Title: Intraflagellar transport protein 140 homolog (Ift140), Mus musculus

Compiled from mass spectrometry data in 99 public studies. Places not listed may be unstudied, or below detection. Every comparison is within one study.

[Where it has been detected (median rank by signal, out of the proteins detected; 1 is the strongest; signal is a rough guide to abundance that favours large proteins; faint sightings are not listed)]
round spermatids [#550 of 6100 (2 studies, 340 to 770)]
testis [#710 of 5500 (8 studies, middle half 460 to 990)]
muscle stem cells [#940 of 6900 (1 study)]
calvaria [#1100 of 4600 (1 study)]
cortical astrocytes [#1400 of 6500 (1 study)]
alveolar type 2 cells [#1100 of 3700 (1 study)]
B cells [#1700 of 7500 (1 study)]
forebrain [#2100 of 7600 (1 study)]
NSC-34 cells [#1900 of 6300 (1 study)]
astrocytes [#2200 of 6800 (2 studies, 1800 to 2500)]
spermatocytes [#2300 of 7000 (1 study)]
embryo head [#2400 of 7400 (1 study)]
N9 microglia [#2500 of 6300 (1 study)]
retinal progenitor cells [#2200 of 4700 (1 study)]
striatum [#3000 of 8800 (1 study)]
spinal cord neural stem cells [#2400 of 5400 (1 study)]
spermatogonia [#2600 of 5900 (2 studies, 2400 to 2800)]
spinal cord [#2800 of 6900 (1 study)]
sperm [#2500 of 4200 (1 study)]
olfactory bulb [#2300 of 3600 (1 study)]
glomeruli [#3900 of 9700 (1 study)]
NIH-3T3 cells [#3000 of 5700 (1 study)]
brain endothelial cells [#3400 of 7200 (1 study)]
B16-F10 cells [#3500 of 7400 (1 study)]
embryonic stem cells [#3400 of 6700 (2 studies, 1800 to 5000)]
nucleus pulposus [#2700 of 4300 (1 study)]
skin fibroblasts [#3100 of 5400 (1 study)]
pancreatic islets [#3900 of 8500 (2 studies, 3500 to 4400)]
brain [#3800 of 7600 (5 studies, 2500 to 5100)]
somites [#3800 of 7500 (1 study)]
cerebral cortex [#4100 of 8600 (1 study)]
posterior presomitic mesoderm [#3800 of 7400 (1 study)]
spinal cord stem cell cultures [#4100 of 7700 (1 study)]
anterior presomitic mesoderm [#4100 of 7500 (1 study)]
T cells [#4100 of 7400 (1 study)]
ovary [#4300 of 7900 (1 study)]
activated splenocytes [#3500 of 5000 (1 study)]
cancer-associated fibroblasts [#3700 of 5500 (1 study)]
podocytes [#4300 of 7400 (1 study)]
mIMCD3 cells [#3700 of 5400 (1 study)]
LLC cells [#3700 of 5500 (1 study)]
lymph node T cells [#4200 of 7000 (1 study)]
IMG microglial cells [#4500 of 7700 (2 studies, 4100 to 4800)]
thalamus [#4900 of 8800 (1 study)]
CD4+ T cells [#4500 of 7500 (2 studies, 4200 to 4900)]
RAW264.7 cells [#4100 of 6200 (1 study)]
CD8+ T cells [#4600 of 7700 (1 study)]
dorsal root ganglion [#4900 of 8800 (2 studies, 4600 to 5300)]
lung [#4800 of 8200 (2 studies, 4200 to 5500)]
immortalized bone marrow-derived macrophages [#4200 of 6300 (1 study)]
brown adipose tissue [#4800 of 7900 (1 study)]
hippocampus [#4900 of 8000 (2 studies, 4800 to 4900)]
primary neurons [#5300 of 9200 (1 study)]
visceral adipose tissue [#5200 of 8700 (1 study)]
blood progenitor cells [#5100 of 8300 (1 study)]
kidney tubules [#4600 of 6600 (1 study)]
thoracic aorta [#5000 of 7900 (1 study)]
fibroblasts [#5100 of 7900 (1 study)]
subcutaneous adipose tissue [#5300 of 8700 (1 study)]
cortical neurons [#5000 of 7700 (2 studies, 4100 to 5900)]
C2C12 cells [#4900 of 7200 (1 study)]
hippocampal neurons [#5000 of 7300 (2 studies, 4500 to 5400)]
bone marrow-derived macrophages [#5200 of 7800 (1 study)]
embryonic fibroblasts [#5200 of 7700 (5 studies, 1900 to 5800)]
spinal cord macrophages [#5500 of 8400 (1 study)]

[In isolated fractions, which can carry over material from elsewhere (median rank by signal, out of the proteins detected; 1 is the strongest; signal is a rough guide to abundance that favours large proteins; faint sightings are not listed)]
MC3T3-E1 cells, matrix vesicles [#330 of 1600 (1 study)]
brain endothelial cells, extracellular vesicles [#960 of 4900 (1 study)]
bone marrow, cytoplasm [#1700 of 8000 (1 study)]

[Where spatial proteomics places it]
actin-binding proteins [cortical neurons]

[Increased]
activated vs naive, in primary B cells from mouse lymph nodes: quantified only in Activated control (n=3)
anti-CD40 + IL-4 (40 h) vs naive, in B cells purified from lymph nodes of adult C57BL/6 mice: quantified only in CD40 + IL-4 (n=3)
anti-IgM (40 h) vs naive, in B cells purified from lymph nodes of adult C57BL/6 mice: quantified only in IgM (n=3)
anti-IgM + anti-CD40 (40 h) vs naive, in B cells purified from lymph nodes of adult C57BL/6 mice: quantified only in IgM + CD40 (n=3)
anti-IgM + anti-CD40 + IL-4 (40 h) vs naive, in B cells purified from lymph nodes of adult C57BL/6 mice: quantified only in IgM + CD40 + IL-4 (n=3)
anti-IgM + IL-4 (40 h) vs naive, in B cells purified from lymph nodes of adult C57BL/6 mice: quantified only in IgM + IL-4 (n=3)
6-AN/Cys@ZIF-8 (24 h) vs untreated, in mouse Hepa1-6 hepatoma cells: 2.6× (n=4)
ethanol vs untreated, in wild-type cells, in mouse kidney medullary (KM) cells: quantified only in WT EtOH (n=3)
ethanol vs untreated, in Bbs4 knockout cells, in mouse kidney medullary (KM) cells: quantified only in Bbs4 KO EtOH (n=3)
hepatocyte Tsc1 knockout with RagA GTP vs wild type, in livers of adult female mice after 24 h fasting: 1.4× (n=4)
Ndufs4 knockout vs non-targeting control, in allograft tumors of mouse melanoma cells grown in C57BL/6 mice: 1.4× (n=4)
tirapazamine-resistant subline (kept in 5 µM tirapazamine) vs parental line, in mouse MH22a hepatoma cells: 1.5× (n=3)
early pachytene vs zygotene spermatocytes, in sorted male germ cells from mouse testis: 1.8× (n=3)

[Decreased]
TLR9 ligand added vs none, in wild-type B cells stimulated with anti-IgM and anti-CD40, in splenic CD23+ B cells from mice, purified and stimulated in vitro: 1.5× (n=4)
TLR9 ligand added vs none, in Rock1 knockout B cells stimulated with anti-IgM and anti-CD40, in splenic CD23+ B cells from mice, purified and stimulated in vitro: 1.5× (n=4)
4 weeks vs 1 week of age, in brain of C57BL/6J mice: 1.9× (n=9)
wild-type C. rodentium-attached cells (6 dpi) vs uninfected, in EpCAM+ colonic epithelial cells sorted from distal colon of C57BL/6 mice: 1.6× (n=3)
CRM12 C. rodentium-attached cells (6 dpi) vs uninfected, in EpCAM+ colonic epithelial cells sorted from distal colon of C57BL/6 mice: 1.4× (n=3)
CYLD-deficient vs wild-type, day 4 of reprogramming, in mouse embryonic fibroblasts and early iPSC colonies during reprogramming with Yamanaka factors: 2.2× (n=3)
LPS (24 h) vs untreated, in Kdm5b knockout cells, in immortalized adult-derived mouse microglial (IMG) cells: 1.6× (n=3)
low arginine vs normal arginine medium, both with DMSO, in mouse MBEC4 brain microvascular endothelial cells: 1.6× (n=3)
low arginine vs normal arginine medium, both with GCN2iB, in mouse MBEC4 brain microvascular endothelial cells: 2× (n=3)
day 21 vs day 7 of osteogenic differentiation, in matrix vesicles isolated from extracellular matrix of MC3T3-E1 mouse osteoblast cultures: 1.6× (n=3)
4 weeks vs 1 week of age, in spleen of C57BL/6J mice: 1.8× (n=10)
human aromatase overexpression (AROM+) vs wild type, in testis of 11-month-old male mice: 1.9× (n=3)
NHWD870 (4 mg/kg, 3 weeks) vs untreated, in testis of six-week-old male C57 mice: 1.4× (n=3)

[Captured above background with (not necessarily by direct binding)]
IFT140 pull-down vs GFP control pull-down, in wild-type embryos, in immunoprecipitates from E11.5 mouse embryos: 89× (n=6)
IFT140 pull-down vs GFP control pull-down, in Wdr35 knockout embryos, in immunoprecipitates from E11.5 mouse embryos: 77× (n=6)
Avi-PLEKHS1 pull-down vs untagged control pull-down, Pten wild type, in streptavidin pull-downs from prostate of mice: 3.6× (n=2)

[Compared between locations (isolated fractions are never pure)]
liver vs brain, in Mus musculus: 1.5× lower (n=2)

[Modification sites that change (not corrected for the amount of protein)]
S1445 phosphorylation (E9PY46): ruxolitinib and EPO vs EPO alone, wild-type JAK2, in mouse Ba/F3 pro-B cells expressing JAK2: 1.6× lower (n=4)